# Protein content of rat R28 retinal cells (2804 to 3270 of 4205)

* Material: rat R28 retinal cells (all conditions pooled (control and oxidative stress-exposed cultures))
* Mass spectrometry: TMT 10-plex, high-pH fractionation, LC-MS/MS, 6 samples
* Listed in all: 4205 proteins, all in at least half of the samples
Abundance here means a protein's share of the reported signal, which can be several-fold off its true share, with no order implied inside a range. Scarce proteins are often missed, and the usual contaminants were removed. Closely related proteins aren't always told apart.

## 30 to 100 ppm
* AABR07001512.1
* Aak1
* Aamp
* Abi1
* Acaa2
* Acss3
* Akap13
* Aldh1b1
* App
* Arhgap17
* Arid2
* Arl6ip4
* Arnt
* Arvcf
* Atp11b
* Atp6ap1
* B3gnt1
* Baiap2
* Bap1
* Bckdk
* Bin1
* Birc6
* Blvrb
* Brd1
* Brd7
* Brms1l
* Calm2
* Camsap2
* Carnmt1
* CatL
* Cbfb
* Cc2d1a
* Ccdc94
* Ccnl1
* Cd109
* Cdc27
* Cdc40
* Cdk17
* Cenpf
* Cenpq
* Chd1
* Cirh1a
* Ckap2
* Clip2
* Cog2
* Cog7
* Col11a1
* Copz1
* Cryz
* Csnk1e
* Cyb5a
* Cybc1
* Dctd
* Dcun1d1
* Dimt1
* Dnajb4
* Dvl2
* Eif1b
* Eif4e2
* Enah
* Ephb2
* Exoc7
* Exosc4
* Exosc8
* Fads1
* Fads2
* Fahd2a
* Fam111a
* Fam172a
* Fam234a
* Fam49b
* Fdxr
* Fnbp1
* Frg1
* Fzd2
* Gnpda1
* Golph3
* Golt1b
* Gorasp2
* Gphn
* Gsr
* Gtf2h3
* Gtf3c4
* Gtpbp10
* Herc2
* Hmbs
* Irgm
* Itpa
* Iws1
* Kat5
* Kdm3a
* Larp4
* Las1l
* LOC100910446
* LOC100911537
* LOC100911774
* LOC100911994
* LOC100912534
* LOC498555
* Max
* Mcat
* Me1
* Med19
* MELODY
* Mllt1
* Mon2
* Mpg
* Mpzl1
* Mrgbp
* Mrpl4
* Mthfs
* Myo1e
* Nbn
* Nck1
* Ncor1
* Ndufaf5
* Nfix
* Nfrkb
* Niban1
* Niban2
* Nmd3
* Noc2l
* Nom1
* Nosip
* Nrd1
* Orc1
* Pacsin3
* Pak1ip1
* Parp3
* Pcbd2
* Pcyt1b
* Pde3b
* Pdpk1
* Pgm3
* Phax
* Piezo1
* Pik3r4
* Pin4
* Pithd1
* Plcb3
* Plcg1
* Plin3
* Pnkd
* Podxl
* Ppip5k2
* Ppp6r3
* Prkag1
* Prkca
* Prosc
* Prpsap1
* Rabl3
* Ranbp3
* Rbfa
* Rbm33
* Rdh11
* Rela
* Rfc5
* RGD1310352
* RGD1564541
* Riox2
* Rnmt
* Rnpep
* Rpa2
* Rps6kb1
* Rtn3
* Ruvbl1-ps1
* Scaf11
* Sec11c
* Sephs1
* Sfxn3
* Sgol2
* Sh3glb1
* Skic8
* Slc1a5
* Slc7a1
* Slirp
* Smarca1
* Snx4
* Spag7
* Spryd4
* Srgap2
* Stau2
* Stx4
* Supt20h
* Taf1
* Tdrd7
* Thoc6
* Tkfc
* Tmem87a
* Toe1
* Tomm34
* Tp53i11
* Tprg1l
* Trappc13
* Trappc9
* Trim32
* Tspan9
* Tubb2b
* Tubg2
* Uaca
* Uap1
* Uba3
* Ubap2
* Ube2m
* Ube2q1
* Ubn1
* Ubxn1
* Urb1
* Urb2
* Usp10
* Utp6
* Vps36
* Vrk2
* Wac
* Wasl
* Wbscr16
* Xpnpep3
* Ybx3
* Ythdf2
* Zfp14
* Zfp644
* Zfp687
* Zmym3
* Zyx

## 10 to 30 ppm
* Abcf3
* Acad11
* Acot8
* Ada
* Agpat1
* Agrn
* Aip
* Akr1a1
* Aldh16a1
* Aldh1a3
* Aldoc
* Anapc2
* Anpep
* Ap3m2
* Arfgap2
* Arhgef1
* Arhgef11
* Arid5b
* Arl3
* Arpc5l
* Asap1
* Asl
* Atp13a3
* Atxn2
* B4galt1
* Baz1a
* Bcas3
* Bckdhb
* Bmp2k
* Brd9
* Btf3l4
* Cabin1
* Cap2
* Cbr1
* Ccdc25
* Ccdc86
* Ccz1b
* Cd2ap
* Cd99
* Cdc42bpa
* Cdca7l
* Cdk7
* Cenpu
* Chaf1a
* Chd7
* Ckap2l
* Clic1
* Cmc1
* Col4a3bp
* Cpq
* Crat
* Crkl
* Cst3
* Ctdp1
* Ctdspl2
* Cttnbp2nl
* Cxxc1
* Daf1
* Dcaf8
* Dcp1a
* Dctn4
* Ddx55
* Dhtkd1
* Dhx29
* Dhx35
* Diaph3
* Dis3l2
* Dnajb1
* Dnajb12
* Dnajc15
* Dock6
* Dock9
* Dus3l
* Edc3
* Eif2ak4
* Emg1
* ENSRNOG00000067850
* Ephb4
* Exosc3
* Faf1
* Fam21c
* Fbn1
* Fkbp14
* Fyttd1
* Galm
* Gemin5
* Gipc1
* Git2
* Golga3
* Gpatch11
* Gpx1
* Gss
* Hcfc2
* Hip1
* Hmgcs1
* Homer1
* Hsdl1
* Ikzf4
* Ilvbl
* Impdh1
* Inpp4a
* Ints14
* Isca1
* Isoc1
* Itch
* Itga1
* Itgb3
* Itm2c
* Itsn2
* Kansl3
* Kbtbd2
* Kdm2a
* Kif23
* Knstrn
* Lancl1
* Lclat1
* Llgl2
* Lman2l
* LOC100909916
* LOC100910864
* LOC678813
* Loxl2
* Lpp
* Lrwd1
* Lsr
* Map1a
* Mb21d1
* Mbip
* Men1
* Mettl14
* Mfsd10
* Mier1
* Mms19
* Mnd1
* Mpdu1
* Mrpl27
* Mrps10
* Mrrf
* Mtmr4
* Mtx2
* Naa35
* Ndc80
* Ndnl2
* Ndrg3
* Ndufa11
* Nek7
* Nek9
* Neo1
* Nop9
* Nub1
* Nudt3
* Nudt5
* Olfml3
* Orc2
* Otulin
* Paip1
* Pank4
* Parp12
* Pawr
* Pcmt1
* Pfn2
* Phf14
* Phldb2
* Pigb
* Pik3r1
* Pip4p2
* Pnpla6
* Pold2
* Polr1g
* Pom121
* Prkaa1
* Prmt3
* Psmd5
* Psme4
* Ptcd1
* Ptpn12
* Ptpn23
* Pxn
* Qtrtd1
* Rabep2
* Ranbp9
* Rbfox1
* Relb
* Rfwd2
* RGD1559903
* RGD1561149
* RGD1563991
* RGD1566078
* Rnaseh2b
* Rnf114
* Rpp38
* Rpp40
* Rps6ka5
* Rufy1
* Sacs
* Sec24a
* Selenot
* Sfxn5
* Sgf29
* Shc1
* Slc25a36
* Slc29a3
* Slc4a7
* Smarcad1
* Smarcd1
* Snx18
* Sp3
* Spint1
* Srpk2
* Stx2
* Stx3
* Syce2
* Syne1
* Tada1
* Tada2b
* Taf12
* Taf6l
* Taok2
* Tbc1d9b
* Tbl3
* Tctn2
* Terf2ip
* Tgm2
* Tm9sf1
* Tmem259
* Tmem87b
* Tox4
* Trappc8
* Trim27
* Triobp
* Trip10
* Ube2d3
* Ubp1
* Usp13
* Vamp4
* Vps25
* Vps26b
* Wfs1
* Ybx2
* Ythdc2
* Zfp148
* Zfp281
* Zfp771